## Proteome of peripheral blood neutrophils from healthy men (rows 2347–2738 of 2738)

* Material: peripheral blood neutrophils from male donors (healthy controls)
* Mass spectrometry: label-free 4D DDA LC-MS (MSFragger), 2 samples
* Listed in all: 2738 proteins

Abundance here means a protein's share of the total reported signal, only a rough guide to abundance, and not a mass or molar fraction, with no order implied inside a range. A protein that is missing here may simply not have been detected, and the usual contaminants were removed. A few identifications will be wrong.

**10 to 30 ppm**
* ADPGK
* ATIC
* ATP6V1F
* B4DDB3 – Phosphorylase b kinase regulatory subunit
* B4DRP5 – cDNA FLJ54718, highly similar to Alpha-actinin-1
* B7Z552 – cDNA FLJ51033, highly similar to Lysosomal acid phosphatase
* B7Z964 – cDNA FLJ60222, highly similar to Homo sapiens sarcolemma associated protein (SLMAP), mRNA
* BCAT2
* BNIP1
* BRD4
* CDK5
* CENPB
* CLEC16A
* CLIC4
* COX2
* CPSF1
* CPSF3
* CRKL
* CSDE1
* CSNK1A1
* CSTF1
* CSTF2T
* CSTF3
* CTDSP1
* CUL4A
* CYP20A1
* DDB1
* DHRS1
* DNAJB6
* DR1
* DTNBP1
* EIF3G
* EMC3
* EXOC5
* EXOC8
* FAAH
* FAF1
* FARSB
* FLNB
* GALNT7
* GDAP2
* GDE1
* GID8
* GLRX5
* GOLT1B
* HARS1
* HCLS1
* HDGFL2
* HEATR5B
* HIP1
* HNRNPH2
* HNRPA3
* HRG
* IMPA2
* ITGA5
* ITIH3
* KDM1A
* LPIN2
* MAEA
* MBLAC2
* MCCC1
* MCFD2
* MIF
* MIOS
* MOB3A
* MOSPD2
* NDUFA5
* NECAP2
* NUP214
* OTULIN
* OXER1
* OXR1
* PDP1
* PEAK3
* PFDN1
* PITPNB
* PLAA
* PLPBP
* PPA1
* PPME1
* PRAM1
* PRPF3
* PRPF31
* PSIP1
* PTRHD1
* RAB3GAP2
* RAD23A
* RAPGEF6
* RNASEL
* RNF31
* RPL14
* RPL35A
* RUFY1
* SCRN1
* SERPINE2
* SF1
* SNRPB2
* TAX1BP1
* TBCA
* TBL1XR1
* THOC6
* TOR1B
* TREM1
* TREML1
* TRIP12
* TUBA1A
* TUBGCP3
* TXNRD2
* UBA5
* VPS33A
* VPS8
* WDR11
* WDR18
* WDR37
* WDR77
* XPO6
* ZC3H11A

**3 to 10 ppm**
* A0A1W2PNV4 – Actin-related protein 2/3 complex subunit 1A
* A0A5C2FT69 – IG c11_light_IGKV3-15_IGKJ5
* A0A5C2GAF0 – IGH + IGL c182_light_IGKV3-11_IGKJ5
* A0A650F0N3 – Beta-globin
* A0A6B9UF09 – LAIR1
* AAAS
* ABR
* ACTG1
* ACTN2
* ADGRE2
* ADK
* AGO2
* AGPAT3
* AHCTF1
* AKT2
* AMY1B
* APOC3
* APOD
* APOH
* ARHGAP15
* ATP9A
* ATRN
* B2RC45 – cDNA, FLJ95846, highly similar to Homo sapiens serpin peptidase inhibitor, clade B (ovalbumin), member 10 (SERPINB10), mRNA
* B4DE02 – Annexin
* B4DNK3 – cDNA FLJ52127, highly similar to Multisynthetase complex auxiliary component p43
* B4DPH5 – cDNA FLJ55496, highly similar to Aminopeptidase N
* B4DQI9 – cDNA FLJ53854, highly similar to Vacuolar ATP synthase subunit B, brain isoform
* B4DT46 – Cytochrome b-245 light chain
* B4DWD0 – Calcium uniporter protein
* B4E162 – cDNA FLJ56281, highly similar to 6-phosphofructokinase, muscle type
* B7Z1F1 – cDNA FLJ53822, highly similar to GPI transamidase component PIG-T
* B7Z267 – cDNA FLJ53977, highly similar to N-acetylgalactosamine-6-sulfatase
* BAZ1B
* BCAS2
* BIRC6
* BLOC1S1
* BNIP2
* BORCS5
* BRIX1
* BRK1
* BUB3
* CALU
* CASP8
* CBR1
* CCDC91
* CDC5L
* CEACAM21
* CEP128
* CHCHD4
* CLPTM1L
* CMIP
* COMMD9
* COQ5
* CORO1B
* CRAT
* CTBP2
* CTCF
* CTR9
* CYFIP1
* cytB
* DCTN3
* DDX3Y
* DEGS1
* DENND3
* DENND4B
* DMXL1
* DNAJA3
* DNAJA4
* DNAJC9
* DOCK10
* DOK3
* DTX3L
* DYRK1A
* EIF4A2
* ELMOD2
* ERLEC1
* EXOC7
* FBXO7
* FCGRT
* FKBP4
* FLJ13052
* GABPA
* GCLC
* GCLM
* GCN1
* GIMAP1
* GIMAP4
* GNAZ
* GOLGA3
* GP5
* GPAA1
* GRAMD4
* GZMA
* GZMH
* HDAC2
* HDHD5
* HDLBP
* HGS
* HNRNPA0
* HSP90AA4P
* IFIT3
* IFNGR1
* IGHG3
* IKBIP
* IL18R1
* IRAK3
* ISG15
* JCHAIN
* KDM3B
* KHDRBS1
* KIF13B
* KIF1B
* LGALS7
* LRMDA
* MAN2A1
* MAN2A2
* MAP3K5
* MAST3
* MAST4
* MBNL1
* MCEE
* MCTS1
* MEFV
* MFN2
* MON2
* MORC3
* MTARC1
* MTREX
* MTX2
* NAGLU
* NARS1
* NASP
* NBAS
* NCK2
* NDUFA11
* NDUFS2
* NEDD4
* NENF
* NEXN
* NFAM1
* NFS1
* NR2C2
* NSDHL
* NUDT4
* NUP160
* OSBPL11
* OSBPL2
* P4HA1
* PABPC4
* PARP10
* PARP16
* PCNP
* PDCD4
* PEX16
* PFAS
* PHGDH
* PIGT
* PITPNA
* PLAU
* PLOD1
* PPM1F
* PPM1G
* PPP4R3A
* PPT1
* PREP
* PRKCA
* PTP4A2
* PTPN23
* PURB
* PXN
* Q16094 – Calnexin
* Q53H56 – Ubiquitin carboxyl-terminal hydrolase
* Q6ZP32 – cDNA FLJ26613 fis, clone MPB05565, highly similar to Serine/threonine protein phosphatase 2A, 55 kDa regulatory subunit B, alpha isoform
* RAB19
* RAB22A
* RAB9A
* RABEP1
* RBM4
* RBP7
* RDH14
* RHD
* RIGI
* RIN3
* RPL24
* RPL32
* RPS11
* RTRAF
* RWDD1
* SAMD9
* SCAMP3
* SERPING1
* SIGLEC10
* SIRT5
* SKIC2
* SLC25A13
* SLC29A1
* SMAP2
* SMPD4
* SNX12
* SORD
* SOWAHD
* SRP54
* STX8
* SUMO3
* SUSD3
* TAF5
* TBC1D1
* TBC1D10C
* TFRC
* TK2
* TMEM106B
* TMEM245
* TMT1A
* TNFAIP2
* TOR1AIP2
* TRAPPC11
* TRAPPC2L
* TUBA8
* TUBAL3
* UBA2
* UBE2O
* UBXN1
* USP39
* V9H1D9 – Alpha globin
* VAC14
* VAMP5
* VCPIP1
* VPS4A
* WBP11
* WDR7
* WDR81
* WTAP
* XAB2
* XPOT
* XRN1
* YPEL5
* ZDHHC2
* ZNF22

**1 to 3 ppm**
* ALDH1B1
* ATP5IF1
* B7Z6C9 – Transmembrane 9 superfamily member
* CAPRIN1
* CCPG1
* CLIP1
* DNAJC8
* DPF2
* DUS4L-BCAP29
* EEFSEC
* EHBP1L1
* ERMAP
* GMPS
* GNPAT
* IPO5
* LANCL2
* LDAH
* LIPA
* LZIC
* MMUT
* NUP188
* PAG1
* POGZ
* RABGAP1L
* RDX
* RIT1
* RMC1
* SAA4
* SARS1
* SLC14A1
* SMC4
* TBC1D15
* TCERG1
* TRAP1
* TXNDC12
* UBE2V2
* VAPB